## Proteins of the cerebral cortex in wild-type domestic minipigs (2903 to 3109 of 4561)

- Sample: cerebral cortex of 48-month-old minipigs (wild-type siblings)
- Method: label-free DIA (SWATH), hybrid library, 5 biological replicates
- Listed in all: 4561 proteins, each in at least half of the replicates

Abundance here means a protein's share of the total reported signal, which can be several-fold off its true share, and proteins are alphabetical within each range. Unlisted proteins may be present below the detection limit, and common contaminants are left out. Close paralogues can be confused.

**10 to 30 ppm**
- A0A286ZWZ5
- A0A287AJS8
- A0A5G2QMR4
- A0A5G2QTJ8
- A0A8W4F8S1, 40S ribosomal protein S27
- AAMDC, Adiposis associated Mth938 domain containing [A0A8W4FEE0]
- ACAD10, Acyl-CoA dehydrogenase family member 10 [F1RL48]
- ACAD11, Acyl-CoA dehydrogenase family member 11 [F1SNT1]
- ACBD3, Golgi resident protein GCP60 [I3LPF1]
- ACBD6, Acyl-CoA-binding domain-containing protein 6 [F1S683]
- ACIN1, Apoptotic chromatin condensation inducer 1 [A0A5G2R3D2]
- AGFG2, ArfGAP with FG repeats 2 [A0A5G2R2I4]
- AGO2, Protein argonaute-2 [A0A287AY99]
- AIMP2, Aminoacyl tRNA synthase complex-interacting multifunctional protein 2 [F1RFM7]
- AMT, Aminomethyltransferase [I3LIR4]
- AP1S1, AP complex subunit sigma [A0A5G2QSL5]
- APIP, Methylthioribulose-1-phosphate dehydratase [A0A5G2R267]
- APOD, Apolipoprotein D [F1SQX9]
- ARSA, Arylsulfatase A [A0A5G2QXG4]
- ARVCF, ARVCF delta catenin family member [A0A8X9AEP8]
- ATAD3A, ATPase family AAA domain containing 3A [F1RJE4]
- ATPAF1, ATP synthase mitochondrial F1 complex assembly factor 1 [A0A287ANF8]
- BBS9, Bardet-Biedl syndrome 9 [A0A480DMR0]
- BLTP3B, Bridge-like lipid transfer protein family member 3B [A0A4X1STI9]
- BSDC1, BSD domain containing 1 [A0A287AJV7]
- CACNA1B, Voltage-dependent N-type calcium channel subunit alpha [A0A287APC1]
- CACNA1E, Voltage-dependent R-type calcium channel subunit alpha [F1S675]
- CACNB4, Voltage-dependent L-type calcium channel subunit beta-4 [A0A5G2Q732]
- CAMK2N1, Calcium/calmodulin dependent protein kinase II inhibitor 1 [I3LQ15]
- CAMLG, Guided entry of tail-anchored proteins factor [A0A287AAY2]
- CASTOR2, Cytosolic arginine sensor for mTORC1 subunit 2 [A0A480MPK0]
- CBL, E3 ubiquitin-protein ligase CBL [A0A286ZQE1]
- CBR3, Carbonyl reductase (NADPH) [F1SGX4]
- CHM, Rab proteins geranylgeranyltransferase component A [K7GL59]
- CNPY3, Protein canopy homolog 3 [A5GFQ5]
- COMMD4, COMM domain containing 4 [A0A8W4FNB9]
- COMMD5, COMM domain-containing protein 5 [A0A4X1UP09]
- CORO2A, Coronin [A0A4X1TZD0]
- CPD, Carboxypeptidase D [F1RN68]
- CPI17, Protein phosphatase 1 regulatory subunit 14A [O18734]
- CPQ, Carboxypeptidase Q [A0A287BIP6]
- CSNK1A1, Casein kinase I isoform alpha [A0A480VY41]
- CTNNA3, Catenin alpha 3 [A0A287AZQ1]
- CTSL, Procathepsin L [Q28944]
- DEK, Protein DEK [A0A8W4FES3]
- DENND10, DENN domain containing 10 [A0A286ZJN7]
- DGKH, Diacylglycerol kinase [A0A287A664]
- DHX15, ATP-dependent RNA helicase DHX15 [F1S5A8]
- DHX30, ATP-dependent RNA helicase DHX30 [F1SLI4]
- DLGAP4, DLG associated protein 4 [F1S482]
- DNAJC8, DnaJ homolog subfamily C member 8 [A0A286ZJL8]
- DPCD, Protein DPCD [F1S8U0]
- DPP7, Dipeptidyl peptidase 2 [A0A286ZJD8]
- DPP9, dipeptidyl-peptidase IV [I3LM79]
- DRG2, Developmentally regulated GTP binding protein 2 [A0A5G2RDZ5]
- EIF2B4, Translation initiation factor eIF2B subunit delta [A0A8W4FJL9]
- EIF2S3, Eukaryotic translation initiation factor 2 subunit 3 [P20461]
- EIF3H, Eukaryotic translation initiation factor 3 subunit H [A0A8W4FGA3]
- EIF5B, Eukaryotic translation initiation factor 5B [F1STE8]
- ELAVL2, ELAV-like protein [A0A4X1WCE2]
- ELP2, Elongator complex protein 2 [A0A5G2QCK5]
- F1SIG6
- FAM131B, Family with sequence similarity 131 member B [A0A480PUJ1]
- FAM136A, Protein FAM136A [F1SLD2]
- FBXO7, F-box only protein 7 [D2WL18]
- FDX2, Ferredoxin-2, mitochondrial [A0A287ACW7]
- FHIT, Bis(5'-adenosyl)-triphosphatase [A0A4X1VGP0]
- FMOD, Fibromodulin [F1S6B5]
- FRY, FRY microtubule binding protein [A0A5G2QK32]
- FXR2, FMR1 autosomal homolog 2 [F1ST39]
- GBP1, Guanylate binding protein 1, interferon-inducible [A0A287BSF6]
- GDPGP1, GDP-D-glucose phosphorylase 1 [A0A8W4FPW6]
- GGPS1, Geranylgeranyl pyrophosphate synthase [A0A287ARC4]
- GNG10, Guanine nucleotide-binding protein subunit gamma [A0A5G2R753]
- GOLGA2, Golgin subfamily A conserved domain-containing protein [I3LIX0]
- GORASP2, Golgi reassembly stacking protein 2 [A0A5G2QDE7]
- GPT2, alanine transaminase [A0A287BGP0]
- GRIA1, Glutamate receptor [A0A287AZJ0]
- GRM4, Glutamate metabotropic receptor 4 [F1RZ33]
- GSDME, Gasdermin E [F1ST94]
- GUSB, Beta-glucuronidase [Q4FAT7]
- HABP2, Factor VII-activating protease [A0A5G2R840]
- HACD2, Very-long-chain (3R)-3-hydroxyacyl-CoA dehydratase [A0A287AAP2]
- HACL1, 2-hydroxyacyl-CoA lyase 1 [A0A5G2R9E0]
- HDHD3, Haloacid dehalogenase-like hydrolase domain-containing protein 3 [A0A287A5Y1]
- HID1, HID1 domain containing [A0A287BQ79]
- HMGA1, High mobility group protein HMG-I/HMG-Y [D5KJI2]
- HOPX, Homeodomain-only protein [Q8MJD6]
- HPS3, Ceruloplasmin [A0A287A718]
- HSD17B11, Estradiol 17-beta-dehydrogenase 11 [I3L5K3]
- ICA1, Islet cell autoantigen 1 [A0A5G2QEP3]
- ISCA1, Iron-sulfur cluster assembly 1 homolog, mitochondrial [F1S4I3]
- ISG15, Ubiquitin-like protein ISG15 [A0A287AB58]
- ITGB2, Integrin beta [A0A287AK86]
- Jup, Junction plakoglobin [Q8WNW3]
- LAMP2, Lysosome-associated membrane glycoprotein 2 [A0A8W4FBV2]
- LAMP5, Lysosome-associated membrane glycoprotein 5 [F1SBK6]
- LAMTOR3, Ragulator complex protein LAMTOR3 [A0A287AYR5]
- LIMS1, LIM and senescent cell antigen-like-containing domain protein 1 [A0A5G2QPY8]
- LIPT2, Octanoyl-[acyl-carrier-protein]:protein N-octanoyltransferase LIPT2, mitochondrial [I3LDL3]
- LOC110259265, Uncharacterized protein [A0A287BIA5]
- LSM14B, LSM family member 14B [A0A287BMP1]
- MBLAC1, Metallo-beta-lactamase domain-containing protein 1 [A0A5G2R1J3]
- MBOAT7, Leukocyte receptor cluster member 4 [F1RNH0]
- MDN1, Midasin [F1RY22]
- MERTK, Tyrosine-protein kinase Mer [A0A287A2E8]
- MIX23, Protein MIX23 [I3LE14]
- MPC1, Mitochondrial pyruvate carrier [A0A5G2REF7]
- MRRF, Ribosome-recycling factor, mitochondrial [F1SLQ7]
- MTOR, Serine/threonine-protein kinase mTOR [F1RHR8]
- MYL6B, Myosin light chain 6B [A0A4X1W943]
- NBAS, NBAS subunit of NRZ tethering complex [A0A8W4FKU1]
- NDUFAF3, NADH dehydrogenase [ubiquinone] 1 alpha subcomplex assembly factor 3 [F1SKI6]
- NKIRAS1, NF-kappa-B inhibitor-interacting Ras-like protein 1 isoform X1 [I3L911]
- NPC1, NPC intracellular cholesterol transporter 1 [P56941]
- NPY, Neuropeptide Y [H2DHJ9]
- NUDT21, Cleavage and polyadenylation specificity factor subunit 5 [A0A286ZWI2]
- NUMA1, Nuclear mitotic apparatus protein 1 [A0A286ZN81]
- NUP205, Nucleoporin 205 [A0A287BQ98]
- OSBPL6, Oxysterol-binding protein [A0A8D0RXG1]
- OSCP1, Organic solute carrier partner 1 [A0A287BK87]
- PCDH7, Protocadherin 7 [A0A5G2QXC2]
- PEX5, Peroxisomal targeting signal 1 receptor [A0A287B2A5]
- PHAF1, Phagosome assembly factor 1 [A0A287A2V6]
- PHKA1, Phosphorylase b kinase regulatory subunit [F1RPM0]
- PNPLA6, lysophospholipase [A0A286ZW95]
- POLDIP2, Polymerase delta-interacting protein 2 [I3LMX3]
- PPIP5K1, Inositol hexakisphosphate and diphosphoinositol-pentakisphosphate kinase [A0A287A3A4]
- PPP1R12B, Protein phosphatase 1 regulatory subunit [F1S5B0]
- PPP2R5A, Serine/threonine-protein phosphatase 2A 56 kDa regulatory subunit [F1S2V7]
- PRKAG2, Protein kinase AMP-activated non-catalytic subunit gamma 2 [A0A287BS98]
- PRKAR1B, cAMP-dependent protein kinase type I-alpha regulatory subunit [F1RIY9]
- PSMG3, Proteasome assembly chaperone 3 [F1RIW5]
- PTPN9, Tyrosine-protein phosphatase non-receptor type 9 [F1SJ71]
- RABIF, Guanine nucleotide exchange factor MSS4 [F1S4M9]
- RBM39, RNA-binding protein 39 [A0A287BAQ0]
- RCC2, Protein RCC2 [F1SUQ8]
- RFTN2, Raftlin family member 2 [A0A286ZSD4]
- RGS17, Regulator of G-protein signaling 17 [F1S7X6]
- RHOC, Ras homolog family member C [A0A5G2QN15]
- RILPL1, RILP-like protein 1 [A0A287A6M5]
- RNASEK, Ribonuclease K [F1RF51]
- RPL36A, Large ribosomal subunit protein eL42 [P83884]
- RPS27L, 40S ribosomal protein S27 [A0A4X1TYR3]
- RPS29, Small ribosomal subunit protein uS14 [Q6QAP6]
- RPTOR, Regulatory-associated protein of mTOR [I3L942]
- SARS2, Serine--tRNA ligase, mitochondrial [F1RI32]
- SCN1B, Sodium channel regulatory subunit beta-1 [A0A480QDK3]
- SCO1, Synthesis of cytochrome C oxidase 1 [A0A287ACH8]
- SCOC, Short coiled-coil protein [A0A5G2QJR4]
- SDC3, Syndecan [A0A287B286]
- SENP8, Sentrin-specific protease 8 [I3L5H4]
- SEZ6L, Seizure 6-like protein [F1RG83]
- SF3A3, Splicing factor 3a subunit 3 [F1SV40]
- SHISA4, Protein shisa-4 [A0A480WYQ6]
- SLC12A4, K-Cl cotransporter [O18887]
- SLC25A27, Mitochondrial uncoupling protein 4 [I3LSK2]
- SLC25A46, Mitochondrial outer membrane protein SLC25A46 [M3VK44]
- SLC27A4, Arachidonate--CoA ligase [A0A5G2R0H6]
- SLC30A9, Proton-coupled zinc antiporter SLC30A9, mitochondrial [B5U335]
- SLC9A1, Sodium/hydrogen exchanger [F1STQ3]
- SNF8, Vacuolar-sorting protein SNF8 [I3L6X7]
- SNRPF, Small nuclear ribonucleoprotein F [A0A4X1SJX5]
- SNX7, Sorting nexin 7 [A0A287A7X2]
- SORL1, Sortilin-related receptor [I3L8K1]
- SPCS3, Signal peptidase complex subunit 3 [F2Z5C8]
- SPON1, Spondin-1 [A0A4X1TLK4]
- SQSTM1, Sequestosome-1 [A0A287BLE1]
- SRP68, Signal recognition particle subunit SRP68 [A0A5G2RD86]
- SRSF10, Serine/arginine-rich splicing factor 10 [A0A287B770]
- SSR4, Translocon-associated protein subunit delta [K7GK90]
- STAM2, Signal transducing adaptor molecule 2 [F1SHW8]
- STAT3, Signal transducer and activator of transcription 3 [Q19S50]
- STK4, Serine/threonine-protein kinase 4 [K7GR63]
- STX16, Syntaxin-16 [A5GFT1]
- SUGP2, SURP and G-patch domain containing 2 [A0A287AX25]
- SUPV3L1, ATP-dependent RNA helicase SUPV3L1, mitochondrial [F1SUG1]
- SYT17, Synaptotagmin-17 [I3L5Y9]
- SYT3, Synaptotagmin 3 [F1RH13]
- SYTL2, Synaptotagmin-like protein 2 [A0A287AM15]
- TBC1D13, TBC1 domain family member 13 [A0A481BAP3]
- TCEA1, Transcription elongation factor [A0A287A2F9]
- TIMM22, Mitochondrial import inner membrane translocase subunit TIM22 [A0A8D0P855]
- TK2, Thymidine kinase 2, mitochondrial [A0A287BE40]
- TMED2, Transmembrane p24 trafficking protein 2 [A0A8W4FFC7]
- TMSB10, Thymosin beta-10 [P21753]
- TOMM5, Mitochondrial import receptor subunit TOM5 [F1ST72]
- TRAPPC12, Trafficking protein particle complex subunit 12 [I3L788]
- TRIM46, Tripartite motif containing 46 [K7GRD8]
- TRIM9, E3 ubiquitin-protein ligase TRIM9 [F1SFF7]
- TSC1, TSC complex subunit 1 [A0A5G2RE18]
- TTL, Tubulin--tyrosine ligase [P38160]
- U2AF1, U2 small nuclear RNA auxiliary factor 1 [A0A287AGI3]
- UBE2D4, Ubiquitin conjugating enzyme E2 D4 [F2Z5P3]
- UCK1, Uridine-cytidine kinase [F1S0W2]
- UPRT, Uracil phosphoribosyltransferase homolog [F1RPJ7]
- USP10, Ubiquitin carboxyl-terminal hydrolase [F1S5V0]
- USP32, Ubiquitin carboxyl-terminal hydrolase 32 [A0A287ASB5]
- VPS13A, Vacuolar protein sorting 13 homolog A [A0A5G2QS63]
- VPS28, Vacuolar protein sorting-associated protein 28 homolog [A0A4X1UQN2]
- VPS8, Vacuolar protein sorting-associated protein 8 homolog [A0A287A2Q1]
- WARS2, Tryptophan--tRNA ligase, mitochondrial [A0A5G2QD05]
- WDR45, WD repeat domain phosphoinositide-interacting protein 4 [A0A8X9AEI4]
- WDR54, WD repeat domain 54 [A0A5K1VG87]
- ZER1, Protein zer-1 homolog [A0A287BFK9]
- ZNF428, Zinc finger protein 428 [F1RMW0]
- ZRANB2, Zinc finger Ran-binding domain-containing protein 2 [Q19QU3]